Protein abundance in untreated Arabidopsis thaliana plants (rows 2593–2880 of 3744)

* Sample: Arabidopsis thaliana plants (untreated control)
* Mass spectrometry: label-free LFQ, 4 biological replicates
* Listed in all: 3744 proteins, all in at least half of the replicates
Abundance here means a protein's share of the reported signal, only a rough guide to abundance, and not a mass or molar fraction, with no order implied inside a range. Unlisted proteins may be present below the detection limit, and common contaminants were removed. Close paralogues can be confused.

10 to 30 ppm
* 4-coumarate--CoA ligase 2 (4CL2) [Q9S725]
* Long-chain-fatty-acid--[acyl-carrier-protein] ligase AEE15, chloroplastic (AAE15) [Q8W471]
* Probable acyl-activating enzyme 17, peroxisomal (AAE17) [F4KBF3]
* ABC transporter B family member 25, mitochondrial (ABCB25) [Q9LVM1]
* ABC transporter F family member 4 (ABCF4) [Q9M1H3]
* Calcium-transporting ATPase 10, plasma membrane-type (ACA10) [Q9SZR1]
* Arabinogalactan O-methyltransferase 1 (AGM1) [Q9C7F9]
* THO complex subunit 4A (ALY1) [Q8L773]
* Annexin D3 (ANN3) [Q9SE45]
* Rac-like GTP-binding protein ARAC5 (ARAC5/ARAC4/ARAC3/…) [Q38937]
* Anthranilate synthase beta subunit 1, chloroplastic (ASB1) [Q42565]
* NAD-dependent epimerase/dehydratase domain-containing protein (At1g09490) [AT1G09490]
* (thale cress) hypothetical protein (At1g09740) [AT1G09740]
* UspA domain-containing protein (At1g11360) [AT1G11360]
* S-adenosyl-L-methionine-dependent methyltransferases superfamily protein (At1g15125) [AT1G15125]
* Uncharacterized protein At1g21065 (At1g21065) [AT1G21065]
* 2-oxoadipate dioxygenase/decarboxylase (At1g27030) [AT1G27030]
* Ubiquitin-fold modifier-conjugating enzyme 1 (At1g27530) [Q9SXC8]
* COUMARIN SYNTHASE (AT1G28680)
* GDSL esterase/lipase At1g29660 (At1g29660) [Q9C7N5]
* Uncharacterized protein T1P2.9 (At1g29980) [AT1G29980]
* Calcyclin-binding protein (At1g30070) [AT1G30070]
* SKU5-similar 6, SKU5 SIMILAR 6 (At1g41830) [AT1G41830]
* Polypyrimidine tract-binding protein homolog 3 (At1g43190) [Q6ICX4]
* RanBP2-type domain-containing protein (At1g48570) [AT1G48570]
* Saccharopine dehydrogenase NADP binding domain-containing protein (At1g50450) [AT1G50450]
* Signal peptidase complex catalytic subunit SEC11 (At1g52600) [AT1G52600]
* Probable LRR receptor-like serine/threonine-protein kinase At1g53430 (At1g53430) [C0LGG8]
* exocyst subunit exo70 family protein D2 (AT1G54090.1)
* At1g54500/F20D21_31 (At1g54500) [AT1G54500]
* WAS/WASL-interacting family protein (At1g55160) [AT1G55160]
* Expressed protein (At1g58270) [AT1G58270]
* Large ribosomal subunit protein mL101 (rPPR4) (At1g60770) [O22714]
* AT1G60850.4
* Putative transferase At1g60990, chloroplastic (At1g60990) [Q681Y3]
* Molybdate-anion transporter (At1g64650) [AT1G64650]
* At1g65030 (At1g65030) [AT1G65030]
* Arginine--tRNA ligase, cytoplasmic (At1g66530) [Q9C713]
* Anthranilate phosphoribosyltransferase (At1g70570) [AT1G70570]
* Translation initiation factor eIF2B subunit alpha (At1g72340) [AT1G72340]
* DNA J protein A7 (AT1G80030)
* PIGMENT DEFECTIVE 331 (At2g01190) [AT2G01190]
* AT2G24420 protein (At2g24420) [AT2G24420]
* At2g32600/T26B15.16 (At2g32600) [AT2G32600]
* Expressed protein (At2g33845) [AT2G33845]
* Alpha/beta-Hydrolases superfamily protein (At2g36290) [AT2G36290]
* Uncharacterized protein (At2g37400) [AT2G37400]
* Uncharacterized protein At2g38710 (At2g38710) [Q9ZVJ2]
* Signal peptidase complex subunit 2 (At2g39960) [P58684]
* cytoplasmic tRNA export protein (At2g40730) [AT2G40730]
* At2g41950/T6D20.26 (At2g41950) [AT2G41950]
* Expressed protein (At2g44870) [AT2G44870]
* Small ribosomal subunit protein mS80 (rPPR6) (At3g02650) [P0C896]
* Low-density receptor-like protein (At3g02900) [AT3G02900]
* AT3g03330/T21P5_25 (At3g03330) [AT3G03330]
* AT3g04650/F7O18_13 (At3g04650) [AT3G04650]
* Pentatricopeptide repeat-containing protein At3g04760, chloroplastic (At3g04760) [Q9SR00]
* mitochondrial complex I ferredoxin (AT3G07480.1)
* Putative RNA-binding protein (At3g07810) [AT3G07810]
* AT3G11070.1
* Probable inactive nicotinamidase At3g16190 (At3g16190) [Q93Z51]
* At3g16760 (At3g16760) [AT3G16760]
* Uncharacterized protein At3g19990 (At3g19990) [AT3G19990]
* cytochrome P450, family 705, subfamily A, polypeptide 19 (At3g20100) [AT3G20100]
* S1 RNA-binding ribosomal protein 1 (AT3G23700.1)
* acid phosphatase (At3g44620) [AT3G44620]
* Histidine--tRNA ligase, chloroplastic/mitochondrial (At3g46100) [O82413]
* (thale cress) hypothetical protein (At3g48140) [AT3G48140]
* DnaJ (DUF3353) (At3g51140) [AT3G51140]
* NO PRIMEXINE AND PLASMA MEMBRANE UNDULATION (AT3G51610.1)
* AT3G57220.1
* Deoxyhypusine hydroxylase (At3g58180) [Q94JW0]
* Integral membrane HRF1 family protein (At3g59500) [AT3G59500]
* O-MTase family 3 protein (AT3G61990.1)
* Polygalacturonase Clade F 10 (AT3G62110)
* NPL4-like protein 1 (At3g63000) [Q9LYC2]
* Uncharacterized protein At4g02480 (At4g02480) [AT4G02480]
* Uncharacterized protein AT4g05150 (At4g05150) [AT4G05150]
* Glutaredoxin-like protein (At4g08280) [AT4G08280]
* AT4G10750.1
* NSP (nuclear shuttle protein)-interacting GTPase (AT4G13350)
* (thale cress) hypothetical protein (At4g24130) [AT4G24130]
* DNAJ heat shock family protein (At4g28480) [AT4G28480]
* Xaa-Pro dipeptidase (At4g29490) [AT4G29490]
* Sensitive to Salt1 (AT4G29520.1)
* Alkaline-phosphatase-like family protein (At4g29680) [AT4G29680]
* At4g29690 (At4g29690) [AT4G29690]
* Probable small nuclear ribonucleoprotein F (At4g30220) [Q9SUM2]
* AT4g30600/F17I23_60 (At4g30600) [AT4G30600]
* Probable diphthine methyl ester synthase (At4g31790) [O81769]
* CDK5RAP1-like protein (At4g36390) [Q8H0V1]
* FAD synthase (At5g03430) [AT5G03430]
* (thale cress) hypothetical protein (At5g04600) [AT5G04600]
* NAD(P)-binding domain-containing protein (At5g10730) [AT5G10730]
* AT5G11480.1
* Uncharacterized protein At5g14240 (At5g14240) [AT5G14240]
* Probable methyltransferase PMT9 (At5g14430) [Q8VZV7]
* tRNA pseudouridine(55) synthase (At5g14460) [AT5G14460]
* TOG domain-containing protein (At5g14790) [AT5G14790]
* AT5G16280.2
* CCR4-NOT transcription complex subunit 11 (At5g18420) [AT5G18420]
* Eukaryotic aspartyl protease family protein (At5g19110) [AT5G19110]
* Protein phosphatase 1 regulatory inhibitor subunit PPP1R7 homolog (At5g19680) [Q84WJ9]
* Uncharacterized protein (At5g19860) [AT5G19860]
* Zinc finger ZPR1-type domain-containing protein (At5g22480) [AT5G22480]
* AT5g23390/T32G24_2 (At5g23390) [AT5G23390]
* PsbP C-terminal domain-containing protein (At5g27390) [AT5G27390]
* Mevalonate kinase (At5g27450) [P46086]
* Uncharacterized protein (At5g28740) [AT5G28740]
* CHLOROPHYLL DEPHYTYLASE1 (AT5G38520)
* Translation initiation factor eIF2B subunit delta (At5g38640) [AT5G38640]
* RNA-binding glycine-rich protein D5 (AT5G40490.1)
* Pyridine nucleotide-disulfide oxidoreductase domain-containing protein 2 (At5g49555) [AT5G49555]
* Probable fructokinase-7 (At5g51830) [Q9FLH8]
* (thale cress) hypothetical protein (At5g55530) [AT5G55530]
* Isopentenyl-diphosphate delta-isomerase (At5g55610) [AT5G55610]
* Putative 4-hydroxy-4-methyl-2-oxoglutarate aldolase 3 (At5g56260) [Q9FH13]
* Trafficking protein particle complex subunit (At5g58030) [AT5G58030]
* AT5G65760.1
* Response to Oligogalacturonide-2 (At5g65950) [AT5G65950]
* BEACH domain-containing protein C2 (BCHC2) [F4IG73]
* Ribosome biogenesis protein BRX1 homolog 1 (BRIX1-1/BRIX1-2) [Q9LE16]
* DExH-box ATP-dependent RNA helicase DExH14 (BRR2C) [Q9FNQ1]
* Protein BUNDLE SHEATH DEFECTIVE 2, chloroplastic (BSD2) [Q9SN73]
* Serine/threonine-protein phosphatase BSL2 (BSL2) [Q9SJF0]
* Probable beta-D-xylosidase 6 (BXL6) [Q9LXA8]
* Cathepsin B-like protease 2 (CATHB2) [Q93VC9]
* Cytochrome b5 isoform A (CB5-A) [Q9FDW8]
* Protein COFACTOR ASSEMBLY OF COMPLEX C SUBUNIT B CCB1, chloroplastic (CCB1) [Q9LSE4]
* Carbon catabolite repressor protein 4 homolog 1 (CCR4-1) [Q8W0Z9]
* Probable pectin methylesterase CGR3 (CGR3) [Q0WPN7]
* Clathrin light chain 2 (CLC2) [O04209]
* CLP protease regulatory subunit CLPX1, mitochondrial (CLPX1) [Q9FK07]
* Conserved oligomeric Golgi complex subunit 1 (COG1) [Q9FFF3]
* Conserved oligomeric Golgi complex subunit 2 (COG2) [F4JRR1]
* Conserved oligomeric Golgi complex subunit 4 (COG4) [Q8L838]
* Conserved oligomeric Golgi complex subunit 7 (COG7) [Q9FGN0]
* Cleavage and polyadenylation specificity factor subunit 3-I (CPSF73-I) [Q9C952]
* Cellulose synthase-like protein D3 (CSLD3) [Q9M9M4]
* COP9 signalosome complex subunit 2 (CSN2) [Q8W207]
* COP9 signalosome complex subunit 6a (CSN6A) [Q8W206]
* Cold shock domain-containing protein 4 (CSP4) [Q38896]
* 3-ketoacyl-CoA synthase 6 (CUT1/KCS5) [Q9XF43]
* Probable carboxylesterase 4, mitochondrial (CXE4) [Q9FX93]
* Peptidyl-prolyl cis-trans isomerase CYP18-2 (CYP18-2) [Q9SIH1]
* Bifunctional dihydrocamalexate synthase/camalexin synthase (CYP71B15) [Q9LW27]
* BAHD acyltransferase DCR (DCR) [Q9FF86]
* 4-hydroxy-tetrahydrodipicolinate synthase 1, chloroplastic (DHDPS1) [Q9LZX6]
* 4-hydroxy-tetrahydrodipicolinate synthase 2, chloroplastic (DHDPS2) [Q9FVC8]
* Chaperone protein dnaJ A6, chloroplastic (DJA6) [Q9SJZ7]
* Golgi apparatus membrane protein-like protein ECHIDNA (ECH) [Q8LEK2]
* Exocyst complex component EXO70A1 (EXO70A1) [Q9LZD3]
* Exocyst complex component EXO84B (EXO84B) [Q9LTB0]
* Myrosinase-binding protein 2 (F-ATMBP) [Q9SAV1]
* Fatty-acid-binding protein 3, chloroplastic (FAP3) [Q9C8L2]
* Fructose-bisphosphate aldolase 5, cytosolic (FBA5) [O65581]
* Flavonol synthase/flavanone 3-hydroxylase (FLS1) [Q96330]
* Probable inactive ATP-dependent zinc metalloprotease FTSHI 4, chloroplastic (FTSHI4) [F4KF14]
* Gamma carbonic anhydrase-like 2, mitochondrial (GAMMACAL2) [Q9SMN1]
* Glyceraldehyde-3-phosphate dehydrogenase GAPCP2, chloroplastic (GAPCP2) [Q5E924]
* Polygalacturonate 4-alpha-galacturonosyltransferase (GAUT1) [Q9LE59]
* Galacturonosyltransferase 8 (GAUT8) [Q9LSG3]
* Epimerase family protein SDR39U1 homolog, chloroplastic (GC1) [Q9SJU9]
* Gamma-glutamyl hydrolase 2 (GGH2) [O65355]
* Heterodimeric geranylgeranyl pyrophosphate synthase large subunit 1, chloroplastic (GGPPS1) [P34802]
* Heterodimeric geranylgeranyl pyrophosphate synthase small subunit, chloroplastic (GGR) [Q39108]
* Glucuronokinase 1 (GLCAK1/GLCAK2) [Q93ZC9]
* Probable hydroxyacylglutathione hydrolase 2, chloroplastic (GLX2-4) [Q8LDW8]
* Alpha-mannosidase 2 (GMII) [Q9LFR0]
* GCN5-related N-acetyltransferase 7, chloroplastic (GNAT7) [Q94AC8]
* Glucose-6-phosphate/phosphate translocator 1, chloroplastic (GPT1) [Q9M5A9]
* Probable glutathione peroxidase 8 (GPX8) [Q8LBU2]
* Glutaredoxin-C4 (GRXC4) [Q8LFQ6]
* Gamma-soluble NSF attachment protein (GSNAP) [Q9SPE5]
* Protein HIGH ARSENIC CONTENT 1, mitochondrial (HAC1) [Q8RUD6]
* Histone acetyltransferase type B catalytic subunit (HAG2) [Q9FJT8]
* Thioredoxin-like protein HCF164, chloroplastic (HCF164) [O23166]
* HIPL1 protein (HIPL1) [Q9SSG3]
* Hypersensitive-induced response protein 2 (HIR2) [Q9CAR7]
* Histidine biosynthesis bifunctional protein hisIE, chloroplastic (HISN2) [O82768]
* Endoplasmin homolog (HSP90-7) [Q9STX5]
* Hexokinase-2 (HXK2) [P93834]
* Isocitrate dehydrogenase [NAD] regulatory subunit 2, mitochondrial (IDH2) [P93032]
* Mitochondrial ATP-independent inner membrane protease subunit 2 (IMP1B) [Q84VZ6]
* 3-ketoacyl-CoA thiolase 1, peroxisomal (KAT1) [Q8LF48]
* SNARE-interacting protein KEULE (KEU) [Q9C5X3]
* Endoglucanase 25 (KOR) [Q38890]
* Protein KTI12 homolog (KTI12) [Q9LMH0]
* Long chain acyl-CoA synthetase 2 (LACS2) [Q9XIA9]
* Long chain acyl-CoA synthetase 8 (LACS8) [Q9SJD4]
* Non-specific lipid-transfer protein 2 (LTP2) [Q9S7I3]
* Non-specific lipid transfer protein GPI-anchored 6 (LTPG6) [F4I082]
* Protein METHYLENE BLUE SENSITIVITY 2 (MBS2) [Q9FFD8]
* Methylcrotonoyl-CoA carboxylase subunit alpha, mitochondrial (MCCA) [Q42523]
* MOB kinase activator-like 1A (MOB1A/MOB1B) [Q9FHI1]
* Protein MODIFIER OF SNC1 1 (MOS1) [Q9SB63]
* Mitochondrial pyruvate carrier 4 (MPC4) [O49636]
* Mitogen-activated protein kinase 6 (MPK6) [Q39026]
* 5-methyltetrahydropteroyltriglutamate--homocysteine methyltransferase 3, chloroplastic (MS3) [Q0WNZ5]
* Histone-binding protein MSI1 (MSI1) [O22467]
* Peptide methionine sulfoxide reductase B5 (MSRB5) [Q9ZS91]
* Acyl carrier protein 2, mitochondrial (MTACP2) [O80800]
* N-terminal acetyltransferase B complex auxiliary subunit NAA25 (NAA25) [F4KEY9]
* Nicotinate phosphoribosyltransferase 1 (NAPRT1) [Q8RWM2]
* NAD(P)H-quinone oxidoreductase subunit U, chloroplastic (ndhU) [Q84VQ4]
* Nuclear transcription factor Y subunit C-9 (NFYC9/NFYC3) [Q8L4B2]
* Protein NRT1/ PTR FAMILY 8.3 (NPF8.3) [P46032]
* DNA-directed RNA polymerase II subunit RPB1 (NRPB1) [P18616]
* Nuclear transport factor 2A (NTF2A) [Q9FZK4]
* Nudix hydrolase 1 (NUDT1) [Q9CA40]
* Nuclear pore complex protein NUP50A (NUP50A) [Q9C829]
* Nuclear pore complex protein NUP98A (NUP98A) [Q8RY25]
* Outer envelope protein 61 (OEP61) [B7ZWR6]
* Protein ORANGE-LIKE, chloroplastic (ORLIKE) [Q8VYD8]
* Protein PALE CRESS, chloroplastic (PAC) [Q39089]
* Phenylalanine ammonia-lyase 3 (PAL3) [P45725]
* Sister chromatid cohesion protein PDS5 homolog C (PDS5C) [Q8GUP3]
* Probable pyridoxal 5'-phosphate synthase subunit PDX2 (PDX2) [Q8LAD0]
* Peroxidase 16 (PER16) [Q96518]
* Peroxisomal membrane protein 11C (PEX11C) [Q9LQ73]
* PGR5-like protein 1B, chloroplastic (PGRL1B) [Q8GYC7]
* Universal stress protein PHOS32 (PHOS32) [Q8VYN9]
* Protein arginine N-methyltransferase 1.5 (PMRT15) [Q8GWT4]
* Photosynthetic NDH subunit of subcomplex B 2, chloroplastic (PNSB2) [Q94AQ8]
* Photosynthetic NDH subunit of lumenal location 3, chloroplastic (PNSL3) [Q9SGH4]
* Photosynthetic NDH subunit of lumenal location 4, chloroplastic (PNSL4) [Q9SCY3]
* Phosphoenolpyruvate carboxylase 3 (PPC3) [Q84VW9]
* PsbP domain-containing protein 4, chloroplastic (PPD4) [O49292]
* Ribose-phosphate pyrophosphokinase 1, chloroplastic (PRS1) [Q42581]
* Photosystem II reaction center PSB28 protein, chloroplastic (PSB28) [Q8W0Y8]
* Protein PLASTID TRANSCRIPTIONALLY ACTIVE 12, chloroplastic (PTAC12) [F4IHY7]
* PTI1-like tyrosine-protein kinase 2 (PTI12) [O49339]
* Plant UBX domain-containing protein 7 (PUX7) [Q94JZ8]
* Probable peroxygenase 4 (PXG4) [Q9CAB7]
* Dihydropyrimidinase (PYD2) [Q9FMP3]
* Abscisic acid receptor PYR1 (PYR1) [O49686]
* Quinolinate synthase, chloroplastic (QS) [Q9FGS4]
* Ras-related protein RABA4b (RABA4B) [Q9SMQ6]
* Ras-related protein RABA5b (RABA5B) [Q9SRS5]
* Ras-related protein RABD2c (RABD2C) [Q9SEH3]
* Chaperonin-like RbcX protein 2, chloroplastic (RBCX2) [Q8L9X2]
* Glycine-rich RNA-binding protein 5, mitochondrial (RBG5) [Q9C909]
* Small ribosomal subunit protein mS86 (RBG6) [Q9FZ84]
* Polyadenylate-binding protein RBP47B (RBP47B) [Q0WW84]
* Cytoplasmic 60S subunit biogenesis factor REI1 homolog 1 (REIL1) [Q8H1G5]
* DEAD-box ATP-dependent RNA helicase 22 (RH22) [Q944S1]
* Probable inactive receptor kinase At1g48480 (RKL1) [Q9LP77]
* Large ribosomal subunit protein eL34z (RPL34A) [Q42351]
* Serine acetyltransferase 5 (SAT5) [Q42538]
* DENN domain and WD repeat-containing protein SCD1 (SCD1) [Q8RXA7]
* Protein transport protein SEC23 A (SEC23A) [Q84WV4]
* Exocyst complex component SEC5A (SEC5A) [Q8S3U9]
* Phosphatidylinositol/phosphatidylcholine transfer protein SFH3 (SFH3) [Q93ZE9]
* SH3 domain-containing protein 2 (SH3P2) [Q8VWF1]
* Squalene epoxidase 6 (SQE6) [O65402]
* Protein STRICTOSIDINE SYNTHASE-LIKE 9 (SSL9) [Q9M1J6]
* Nucleoid-associated protein At2g24020, chloroplastic (STIC2) [O82230]
* Rhodanese-like domain-containing protein 10 (STR10) [Q9SR92]
* Rhodanese-like domain-containing protein 4A, chloroplastic (STR4A) [Q56XR7]
* Histone-lysine N-methyltransferase SUVR4 (SUVR4) [Q8W595]
* Bidirectional sugar transporter SWEET11 (SWEET11) [Q9SMM5]
* Protein SWOLLEN 1 (SWO1) [F4JP43]
* Asparagine--tRNA ligase, cytoplasmic 3 (SYNC3) [Q9SSK1]
* Syntaxin-121 (SYP121) [Q9ZSD4]
* Syntaxin-51 (SYP51) [Q9SA23]
* Synaptotagmin-5 (SYT5) [Q8L706]
* Protein TEEBE (TEB) [O22940]
* TIP41-like protein (TIP41L) [Q8VXY4]
* Receptor-like kinase TMK4 (TMK4) [Q9LK43]
* Transmembrane 9 superfamily member 2 (TMN2) [Q940S0]
* Multifunctional methyltransferase subunit TRM112 homolog A (TRM112A) [Q8LFJ5]
* Uric acid degradation bifunctional protein TTL (TTL) [Q9LVM5]
* Tubulin beta-5 chain (TUBB5) [P29513]
* Ubiquitin-conjugating enzyme E2 27 (UBC27) [Q9FI61]
* E3 ubiquitin-protein ligase UPL3 (UPL3) [Q6WWW4]
* Probable uridine nucleosidase 2 (URH2) [Q8LAC4]
* Vesicle-associated membrane protein 714 (VAMP714) [Q9FMR5]
* Inositol hexakisphosphate and diphosphoinositol-pentakisphosphate kinase VIP1 (VIP1/VIP2) [F4J8C6]
* Vacuolar protein-sorting-associated protein 11 homolog (VPS11) [Q9SJ40]
* Vacuolar protein sorting-associated protein 26B (VPS26B) [Q9T091]
* Vacuolar protein sorting-associated protein 32 homolog 2 (VPS32.2) [Q9SZE4]
* Vacuolar protein sorting-associated protein 35A (VPS35A) [Q7X659]
* Vacuolar protein sorting-associated protein 53 A (VPS53) [Q0WQF4]
* Vacuolar protein sorting-associated protein 9A (VPS9A) [Q9LT31]
* Inositol-phosphate phosphatase (VTC4) [Q9M8S8]
* 5'-3' exoribonuclease 3 (XRN3) [Q9FQ03]
* Xyloglucan endotransglucosylase/hydrolase protein 19 (XTH19/XTH18/XTH17) [Q9M0D1]
* Protein Ycf2 (ycf2-A) [P56786]